Zea mays Ribonuclease (LOC100280237)

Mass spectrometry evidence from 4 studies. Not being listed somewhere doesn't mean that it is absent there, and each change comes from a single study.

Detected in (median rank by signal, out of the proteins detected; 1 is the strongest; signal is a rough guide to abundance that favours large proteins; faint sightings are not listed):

root  #310 of 1600 (4 studies, 37 to 540)
leaf  #740 of 1500 (1 study)

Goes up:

leaves of popcorn maize seedlings of the osmotic-tolerant inbred line 1824-2; PEG osmotic stress vs control in tolerant line: 2.3× (n=3)
leaves of popcorn maize seedlings of the osmotic-sensitive inbred line 1877-3; PEG osmotic stress vs control in sensitive line: 2.3× (n=3)